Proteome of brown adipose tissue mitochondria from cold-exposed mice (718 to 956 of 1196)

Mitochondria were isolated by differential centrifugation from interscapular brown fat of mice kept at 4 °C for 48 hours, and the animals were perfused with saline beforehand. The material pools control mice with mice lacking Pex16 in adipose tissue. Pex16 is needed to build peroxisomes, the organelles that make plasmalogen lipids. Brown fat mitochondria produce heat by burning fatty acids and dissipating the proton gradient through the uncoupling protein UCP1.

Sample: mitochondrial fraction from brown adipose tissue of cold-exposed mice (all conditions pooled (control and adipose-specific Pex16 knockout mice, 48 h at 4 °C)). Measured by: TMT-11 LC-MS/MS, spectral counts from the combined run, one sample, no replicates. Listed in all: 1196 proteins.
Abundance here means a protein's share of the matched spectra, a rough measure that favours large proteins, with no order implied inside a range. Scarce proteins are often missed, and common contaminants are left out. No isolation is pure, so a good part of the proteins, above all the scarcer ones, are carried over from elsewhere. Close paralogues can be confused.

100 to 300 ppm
  Acp5; known location: lysosome
  Acta2/Actg2/Actc1/…; known location: cytoplasm and cytoskeleton
  Actn4; known location: nucleus and cytoplasm
  Actr2; known location: cytoplasm and cytoskeleton
  Actr3; known location: cytoplasm and cytoskeleton
  Add1; known location: cytoplasm and cytoskeleton
  Akr1b8; known location: cytoplasm
  Akr7a2; known location: mitochondrion and Golgi
  Ampd3
  Anp32a; known location: nucleus and cytoplasm
  Anxa4; known location: zymogen granule membrane
  Apoc1; known location: secreted
  Apoe; known location: secreted and extracellular space
  Aqp1; known location: cell membrane
  Arl8b; known location: late endosome membrane and lysosome
  Armc1; known location: cytoplasm and mitochondrion
  Atp1b1; known location: cell membrane and apical cell membrane
  Atp6v0d1; known location: membrane and lysosome
  Atp6v1b2; known location: apical cell membrane and melanosome
  Bpnt1
  Btf3l4
  Caprin1; known location: cytoplasm and cytoplasmic ribonucleoprotein granule
  Cbr2; known location: mitochondrion
  Ccdc127
  Ccdc69; known location: cytoplasm and cytoskeleton
  Cct2; known location: cytoplasm
  Cct4; known location: cytoplasm and melanosome
  Cct6a; known location: cytoplasm
  Cenpv; known location: chromosome and centromere
  Cfl1; known location: nucleus and cytoplasm
  Chchd7; known location: mitochondrion
  Cisd2; known location: endoplasmic reticulum and mitochondrion
  Cisd3; known location: mitochondrion
  Clic5; known location: Golgi and cytoplasm
  Clpb; known location: mitochondrion
  Cluh; known location: cytoplasm and cytoplasmic granule
  Cnpy2; known location: endoplasmic reticulum
  Coa7; known location: mitochondrion
  Col1a1; known location: secreted and extracellular space
  Comtd1; known location: membrane
  Coq4; known location: mitochondrion
  Coro1b; known location: cytoplasm and cytoskeleton
  Cox15; known location: mitochondrion
  Cox20; known location: mitochondrion
  Creld1; known location: membrane
  Crls1; known location: mitochondrion
  Cryzl2
  Cyfip1; known location: cytoplasm and perinuclear region
  Cyp2b19; known location: endoplasmic reticulum and microsome membrane
  Dcn; known location: secreted and extracellular space
  Dctn1; known location: cytoplasm and cytoskeleton
  Dglucy; known location: mitochondrion
  Dlg1; known location: cell membrane and basolateral cell membrane
  Dpep1; known location: apical cell membrane and cell projection
  Echdc2; known location: mitochondrion
  Eef1g
  Eif2s2; known location: cytoplasm and cytosol
  Eif3a; known location: cytoplasm and cytoskeleton
  Eif4g1; known location: cytoplasm and nucleus
  Eif5a; known location: cytoplasm and nucleus
  Elovl6; known location: endoplasmic reticulum
  Emc1; known location: endoplasmic reticulum
  Emc3; known location: endoplasmic reticulum
  Emc4; known location: endoplasmic reticulum
  Epb42; known location: cell membrane and cytoplasm
  Ermp1; known location: endoplasmic reticulum
  Faf2; known location: cytoplasm and lipid droplet
  Fam210a; known location: membrane and mitochondrion
  Fars2; known location: mitochondrion
  Farsa; known location: cytoplasm
  Fbn1; known location: secreted and extracellular space
  Fdxr; known location: mitochondrion
  Fech; known location: mitochondrion
  Fermt2; known location: cytoplasm and cell cortex
  Fga; known location: secreted
  Fkbp8; known location: mitochondrion
  Flad1; known location: cytoplasm
  Fmc1; known location: mitochondrion
  Fundc2; known location: mitochondrion and nucleus
  G6pdx; known location: cytoplasm and cytosol
  Gbe1
  Gcsh; known location: mitochondrion
  Gdi2; known location: cytoplasm and membrane
  Ghitm; known location: mitochondrion
  Glg1; known location: cell membrane and Golgi
  Glrx2; known location: mitochondrion and nucleus
  Glrx5; known location: mitochondrion
  Gnb1
  Golga2; known location: Golgi and endoplasmic reticulum
  Golim4; known location: Golgi and endosome membrane
  Grsf1; known location: mitochondrion
  Hagh; known location: mitochondrion and cytoplasm
  Hdlbp; known location: cytoplasm and nucleus
  Hmgb1; known location: nucleus and cytoplasm
  Hmox2; known location: microsome membrane and endoplasmic reticulum
  Hnrnpab; known location: nucleus and cytoplasm
  Hnrnpl; known location: nucleus and nucleoplasm
  Hnrnpu; known location: nucleus and chromosome
  Ighm; known location: secreted and cell membrane
  Ilvbl; known location: endoplasmic reticulum
  Isoc2b; known location: cytoplasm and nucleus
  Itga1; known location: membrane
  Itpr1; known location: endoplasmic reticulum and cytoplasmic vesicle
  Lamp2; known location: lysosome and endosome membrane
  Lamtor1; known location: lysosome and late endosome membrane
  Lamtor2; known location: late endosome membrane and lysosome
  Lamtor3; known location: late endosome membrane
  Ldhd; known location: mitochondrion
  Lgals1; known location: secreted and extracellular space
  Lmf1; known location: endoplasmic reticulum
  Maip1; known location: mitochondrion
  Marcks; known location: cell membrane and cytoplasm
  Mcu; known location: mitochondrion
  Me3; known location: mitochondrion
  Mesd; known location: endoplasmic reticulum
  Mfn1; known location: mitochondrion
  Mlec; known location: endoplasmic reticulum
  Mmab; known location: mitochondrion
  Mpdu1; known location: membrane
  Mpv17; known location: mitochondrion
  Mpz; known location: cell membrane
  Mrpl13; known location: mitochondrion
  Mrpl14; known location: mitochondrion
  Mrpl18; known location: mitochondrion
  Mrpl2; known location: mitochondrion
  Mrpl20; known location: mitochondrion
  Mrpl21; known location: mitochondrion
  Mrpl3; known location: mitochondrion
  Mrpl4; known location: mitochondrion
  Mrpl42; known location: mitochondrion
  Mrpl43; known location: mitochondrion
  Mrpl45; known location: mitochondrion
  Mrpl49; known location: mitochondrion
  Mrpl50; known location: mitochondrion
  Mrpl58; known location: mitochondrion
  Mrpl9; known location: mitochondrion
  Mrps11; known location: mitochondrion
  Mrps15; known location: mitochondrion
  Mrps18b; known location: mitochondrion
  Mrps21; known location: mitochondrion
  Mrps26; known location: mitochondrion
  Mrps28; known location: mitochondrion
  Mrps35; known location: mitochondrion
  Mrrf; known location: mitochondrion
  Mrs2; known location: mitochondrion
  Msrb2; known location: mitochondrion
  Mt-Cyb; known location: mitochondrion
  Mtdh; known location: endoplasmic reticulum and nucleus
  Mtfp1; known location: mitochondrion
  Mtfr1l; known location: mitochondrion
  Mtus1; known location: mitochondrion and Golgi
  Ndufaf3; known location: nucleus and mitochondrion
  Ndufaf5; known location: mitochondrion
  Nfs1; known location: mitochondrion
  Nfu1; known location: mitochondrion and cytoplasm
  Nln; known location: mitochondrion and cytoplasm
  Nmt1; known location: cytoplasm and cytosol
  Nomo1; known location: endoplasmic reticulum
  Npm1; known location: nucleus and nucleolus
  Nubpl; known location: mitochondrion
  Nucb1; known location: Golgi and cytoplasm
  Nudt13; known location: mitochondrion
  Nudt8; known location: mitochondrion
  Oat; known location: mitochondrion
  Oxnad1
  Pcbd2
  Pfkp; known location: cytoplasm
  Pgm1; known location: cytoplasm
  Phospho1; known location: extracellular vesicle
  Pigs; known location: endoplasmic reticulum
  Plbd1; known location: lysosome
  Plec; known location: cytoplasm and cytoskeleton
  Ppp2ca; known location: cytoplasm and nucleus
  Prelp; known location: secreted and extracellular space
  Ptma; known location: nucleus
  Pttg1ip; known location: cell membrane and cytoplasm
  Q91V76, Ester hydrolase C11orf54 homolog; known location: nucleus and cytoplasm
  Rab6a; known location: Golgi and cytoplasmic vesicle
  Rab9a; known location: cell membrane and endoplasmic reticulum
  Rala; known location: cell membrane and cleavage furrow
  Rbmxl1/Rbmx; known location: nucleus
  Rdh13; known location: mitochondrion
  Rdh14
  Rdx; known location: cell membrane and cytoplasm
  Rmnd1; known location: mitochondrion
  Rpl11; known location: nucleus and nucleolus
  Rpl27a; known location: cytoplasm
  Rpl35a; known location: cytoplasm
  Rpl36a; known location: cytoplasm
  Rpl37a; known location: cytoplasm
  Rps14; known location: cytoplasm and nucleus
  Rps15a; known location: cytoplasm and nucleus
  Rps23; known location: cytoplasm and cytosol
  Rps25; known location: cytoplasm
  Rps26; known location: cytoplasm and cytosol
  Scd1; known location: endoplasmic reticulum and microsome membrane
  Sdhc; known location: mitochondrion
  Sdhd; known location: mitochondrion
  Septin2; known location: cytoplasm and cytoskeleton
  Sgpl1; known location: endoplasmic reticulum
  Sirt5; known location: mitochondrion and cytoplasm
  Slc12a7; known location: cell membrane
  Slc25a10; known location: mitochondrion
  Slc25a32; known location: mitochondrion
  Slc25a46; known location: mitochondrion
  Slirp; known location: mitochondrion and nucleus
  Spr; known location: cytoplasm
  Ssbp1; known location: mitochondrion
  Ssr1; known location: endoplasmic reticulum
  Sugct; known location: mitochondrion
  Surf1; known location: mitochondrion
  Surf4; known location: endoplasmic reticulum and Golgi
  Syncrip; known location: nucleus and nucleoplasm
  Tars2; known location: mitochondrion
  Tcp1; known location: cytoplasm and cytosol
  Tgm2; known location: cytoplasm and cytosol
  Timm23; known location: mitochondrion
  Tmco1; known location: endoplasmic reticulum and Golgi
  Tmed5; known location: endoplasmic reticulum and Golgi
  Tmem120b; known location: nucleus
  Tmem223; known location: mitochondrion
  Tmem65; known location: cell membrane and mitochondrion
  Tmx1; known location: endoplasmic reticulum and mitochondrion
  Tor1aip1; known location: nucleus
  Tpi1; known location: cytoplasm
  Tpm3; known location: cytoplasm and cytoskeleton
  Trarg1; known location: cell membrane and endomembrane system
  Trmt10c; known location: mitochondrion
  Trmu; known location: mitochondrion
  Tspo; known location: mitochondrion and membrane
  Tuba8; known location: cytoplasm and cytoskeleton
  Txn; known location: nucleus and cytoplasm
  U2af1; known location: nucleus
  Uck1
  Vamp3; known location: early endosome membrane and recycling endosome membrane
  Vps35; known location: cytoplasm and membrane
  Xdh; known location: cytoplasm and peroxisome
  Xpnpep3; known location: mitochondrion and cytoplasm
  Ywhae; known location: nucleus and cytoplasm